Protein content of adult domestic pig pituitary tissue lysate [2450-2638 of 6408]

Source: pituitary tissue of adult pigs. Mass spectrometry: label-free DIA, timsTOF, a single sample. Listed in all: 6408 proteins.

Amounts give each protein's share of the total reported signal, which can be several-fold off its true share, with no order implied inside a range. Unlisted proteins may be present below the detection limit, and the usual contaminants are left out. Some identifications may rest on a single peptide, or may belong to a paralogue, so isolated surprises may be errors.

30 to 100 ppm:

| gene or accession | description |
| --- | --- |
| A0A286ZMU4 | Ig-like domain-containing protein |
| A0A287AMB0 | Translationally-controlled tumor protein |
| A0A480DPI8 | Abscission/NoCut checkpoint regulator isoform 1 |
| A0A480EB37 | procollagen-proline 3-dioxygenase |
| A0A480EL16 | Metastasis-associated protein MTA2 isoform X1 |
| A0A480F119 | Trafficking protein particle complex subunit 9 |
| A0A480HA85 | Phospholipid-transporting ATPase |
| A0A480HZT1 | Titin |
| A0A480J1U7 | La-related protein 7 |
| A0A480JFY5 | Putative global transcription activator SNF2L1 isoform X1 |
| A0A480JH79 | Haloacid dehalogenase-like hydrolase domain-containing 5 isoform 2 |
| A0A480JW78 | WD repeat-containing protein 91 |
| A0A480L1R9 | Transmembrane protein 181 isoform X5 |
| A0A480L5T3 | DNA-directed RNA polymerase subunit |
| A0A480MBU5 | Heat shock 70 kDa protein 12A isoform 2 |
| A0A480RRJ4 | Transthyretin |
| A0A480RXN9 | GPI-anchor transamidase |
| A0A480TLY7 | Polypeptide N-acetylgalactosaminyltransferase |
| A0A480UDV8 | SPRY domain-containing protein 7 |
| A0A480VCW6 | Large ribosomal subunit protein eL43 |
| A0A480VPM9 | BRO1 domain-containing protein BROX |
| A0A480VYS5 | Dehydrogenase/reductase SDR family member 4 isoform 1 |
| A0A480W7N5 | Enoyl-CoA delta isomerase 2, mitochondrial isoform 2 |
| A0A480WYE0 | IgG heavy chain |
| A0A480X6Z5 | KDEL motif-containing protein 2 |
| A0A480Y2P4 | Kinesin-like protein KIF13B |
| A0A480YVH7 | Proteasome subunit beta |
| A0A480Z1N1 | Calpain-7 |
| A0A481B5Y5 | Vacuolar fusion protein CCZ1 homolog |
| A0A481BSH3 | Protein enabled homolog isoform a |
| A0A481C5T9 | Pseudouridylate synthase 7 homolog isoform b |
| A0A4X1SME6 | Cadherin domain-containing protein |
| A0A4X1SNG9 | Testis expressed metallothionein like protein |
| A0A4X1TDN4 | Dynein axonemal assembly factor 5 HEAT-repeat domain-containing protein |
| A0A4X1TV91 | Paraoxonase |
| A0A4X1TZH5 | Coagulation factor X |
| A0A4X1UDJ7 | USP domain-containing protein |
| A0A4X1UYI5 | Ankyrin-2 |
| A0A4X1V6X2 | Ig-like domain-containing protein |
| A0A4X1W1K9 | EH domain containing 2 |
| A0A5K1UCS8 | Hydroxymethylglutaryl-CoA synthase |
| A0A8D0NI87 | Ig-like domain-containing protein |
| A0A8D0RVB5 | Peroxin-13 |
| A0A8D0S4W6 | Malonyl-CoA decarboxylase, mitochondrial |
| A0A8D0Y679 | Metadherin |
| A0A8D0YY37 | Sodium/potassium-transporting ATPase subunit alpha |
| A0A8D1GN36 | DMAP1-binding domain-containing protein |
| A0A8D1LNY2 | Serpin domain-containing protein |
| A0A8D1RLM7 | PurE domain-containing protein |
| A0A8D1WMY1 | Cystatin domain-containing protein |
| ABHD6 | acylglycerol lipase |
| ACP1 | acid phosphatase |
| ADAL | Gamma-tubulin complex component |
| ADRM1 | Adhesion regulating molecule 1 |
| AGAP1 | ArfGAP with GTPase domain, ankyrin repeat and PH domain 1 |
| AGPS | Alkylglycerone-phosphate synthase |
| AK3 | GTP:AMP phosphotransferase AK3, mitochondrial |
| ANO10 | Anoctamin |
| AP2S1 | AP complex subunit sigma |
| AP3S1 | Adaptor-related protein complex 3, sigma 1 subunit |
| ARHGEF7 | Rho guanine nucleotide exchange factor 7 |
| ARL15 | ADP ribosylation factor like GTPase 15 |
| ARMCX3 | Armadillo repeat containing X-linked 3 |
| ARRB1 | Beta-arrestin-1 |
| ATP5PD | ATP synthase subunit d, mitochondrial |
| ATP6V0A2 | V-type proton ATPase subunit a |
| BZW2 | eIF5-mimic protein 1 |
| CACNA2D2 | Calcium voltage-gated channel auxiliary subunit alpha2delta 2 |
| CHD1L | Chromodomain helicase DNA binding protein 1 like |
| CKM | Creatine kinase M-type |
| CLPTM1 | CLPTM1 regulator of GABA type A receptor forward trafficking |
| CRPPA | D-ribitol-5-phosphate cytidylyltransferase |
| CSTF3 | Cleavage stimulation factor subunit 3 |
| CTBP2 | C-terminal binding protein 2 |
| CYB5A | Cytochrome b5 |
| CYP7B1 | Cytochrome P450 family 7 subfamily B member 1 |
| CYSTM1 | Cysteine-rich and transmembrane domain-containing protein 1 |
| DARS2 | Aspartyl-tRNA synthetase 2, mitochondrial |
| DBNL | Drebrin like |
| DERA | deoxyribose-phosphate aldolase |
| DHX29 | ATP-dependent RNA helicase DHX29 |
| DNMT1 | DNA (cytosine-5)-methyltransferase |
| DPP9 | dipeptidyl-peptidase IV |
| DUSP3 | Dual specificity protein phosphatase |
| DYM | Dymeclin |
| EEF1B | Elongation factor 1-beta |
| EHHADH | Peroxisomal bifunctional enzyme |
| EIF3K | Eukaryotic translation initiation factor 3 subunit K |
| EML1 | EMAP like 1 |
| EXOC6 | Exocyst complex component |
| F12 | Coagulation factor XII |
| FAM129B | Niban-like protein 1 |
| FAR1 | Fatty acyl-CoA reductase |
| FASN | Fatty acid synthase |
| FRYL | FRY-like |
| GALNT3 | Polypeptide N-acetylgalactosaminyltransferase |
| GK | glycerol kinase |
| GNB5 | G protein subunit beta 5 |
| GOLGA4 | Golgin A4 |
| GOSR1 | Golgi SNAP receptor complex member 1 |
| H6PD | Hexose-6-phosphate dehydrogenase/glucose 1-dehydrogenase |
| HAGH | Hydroxyacylglutathione hydrolase, mitochondrial |
| HDGFL3 | HDGF like 3 |
| HMGCL | hydroxymethylglutaryl-CoA lyase |
| HNMT | Histamine N-methyltransferase |
| IAH1 | 1-alkyl-2-acetylglycerophosphocholine esterase |
| IGDCC4 | Immunoglobulin superfamily DCC subclass member 4 |
| IPO8 | Importin 8 |
| KCTD2 | Potassium channel tetramerization domain containing 2 |
| KIAA0513 | KIAA0513 |
| KIF2A | Kinesin-like protein |
| LEMD2 | LEM domain nuclear envelope protein 2 |
| LGI3 | Leucine rich repeat LGI family member 3 |
| LOC100526209 | Ferredoxin-2, mitochondrial |
| LOC100739561 | GP-PDE domain-containing protein |
| LPCAT3 | Lysophospholipid acyltransferase 5 |
| LSS | Terpene cyclase/mutase family member |
| MAP2K1 | Dual specificity mitogen-activated protein kinase kinase 1 |
| MBOAT7 | Lysophospholipid acyltransferase 7 |
| MGAT5 | alpha-1,6-mannosyl-glycoprotein 6-beta-N-acetylglucosaminyltransferase |
| MSH6 | DNA mismatch repair protein |
| MTAP | S-methyl-5-thioadenosine phosphorylase |
| MTHFR | Methylenetetrahydrofolate reductase |
| MTMR6 | Myotubularin-related protein 6 |
| MYO5B | Myosin VB |
| NADK2 | NAD kinase 2, mitochondrial |
| NDRG3 | Protein NDRG2 |
| NDUFB5 | NADH dehydrogenase [ubiquinone] 1 beta subcomplex subunit 5, mitochondrial |
| NMNAT3 | Nicotinamide nucleotide adenylyltransferase 3 |
| NT5DC1 | 5-nucleotidase domain containing 1 |
| NUB1 | Negative regulator of ubiquitin-like proteins 1 |
| OGDHL | oxoglutarate dehydrogenase (succinyl-transferring) |
| PABPN1 | Poly(A)-binding protein nuclear 1 |
| PALLD | Palladin isoform X4 |
| PDCD10 | Programmed cell death 10 |
| PGP | Glycerol-3-phosphate phosphatase |
| PLGRKT | Plasminogen receptor with a C-terminal lysine |
| PMM2 | Phosphomannomutase |
| PON1 | Paraoxonase |
| PPOX | Protoporphyrinogen oxidase |
| PRPF4 | Pre-mRNA processing factor 4 |
| PRPF40A | Pre-mRNA processing factor 40 homolog A |
| PRSS8 | Serine protease 8 |
| PSME4 | Proteasome activator complex subunit 4 |
| PTGR1 | Prostaglandin reductase 1 |
| PTPRF | Receptor-type tyrosine-protein phosphatase F |
| PTS | 6-pyruvoyl tetrahydrobiopterin synthase |
| RAB25 | RAB25, member RAS onco family |
| RALB | RAS like proto-oncogene B |
| RGN | Regucalcin |
| RPL19 | Ribosomal protein L19 |
| RTRAF | RNA transcription, translation and transport factor protein |
| SARNP | SAP domain containing ribonucleoprotein |
| SCRN2 | Secernin-2 |
| SEC24B | Protein transport protein Sec24B isoform b |
| SEPTIN4 | Septin |
| SFXN2 | Sidoreflexin |
| SH3BGRL3 | SH3 domain-binding glutamic acid-rich-like protein |
| SLC6A11 | Transporter |
| SMAD2 | Mothers against decapentaplegic homolog |
| SMCHD1 | Structural maintenance of chromosomes flexible hinge domain containing 1 |
| SNX12 | Sorting nexin 12 |
| SPG21 | Maspardin |
| STARD10 | StAR related lipid transfer domain containing 10 |
| STX4 | Syntaxin 4 |
| STX8 | Syntaxin 8 |
| SWAP70 | SWAP switching B-cell complex 70kDa subunit |
| TCN2 | Transcobalamin-2 |
| TLE4 | TLE family member 4, transcriptional corepressor |
| TMEM205 | Transmembrane protein 205 |
| TMEM35A | Novel acetylcholine receptor chaperone |
| TMEM65 | Transmembrane protein 65 |
| TMUB1 | Transmembrane and ubiquitin-like domain-containing protein 1 |
| TNIK | TRAF2 and NCK interacting kinase |
| TNPO3 | Transportin 3 |
| TOR1A | Torsin |
| UBFD1 | Ubiquitin family domain containing 1 |
| UBXN6 | UBX domain protein 6 |
| USP13 | Ubiquitin carboxyl-terminal hydrolase |
| USP16 | Ubiquitin carboxyl-terminal hydrolase 16 |
| VAMP3 | Vesicle associated membrane protein 3 |
| VPS51 | Vacuolar protein sorting-associated protein 51 homolog |
| VPS52 | Vacuolar protein sorting-associated protein 52 homolog |
| VPS53 | Vacuolar protein sorting-associated protein 53 homolog |
| WASL | Neural Wiskott-Aldrich syndrome protein |
| WDR11 | WD repeat domain 11 |
| WDR6 | tRNA (34-2-O)-methyltransferase regulator WDR6 |
| YIPF3 | Protein YIPF3 |
| ZC3HAV1 | Zinc finger CCCH-type antiviral protein 1 isoform 1 |